GAA2 P-type domain-containing protein in Gallus gallus [A0A8V0Z4C3]

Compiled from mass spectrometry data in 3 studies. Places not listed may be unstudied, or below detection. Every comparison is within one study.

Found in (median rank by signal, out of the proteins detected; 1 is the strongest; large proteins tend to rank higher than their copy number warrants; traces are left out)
* liver | rank 1700 of 5300 (1 study)
* brain | rank 2800 of 6300 (1 study)
* DT40 cells | rank 2700 of 4100 (1 study)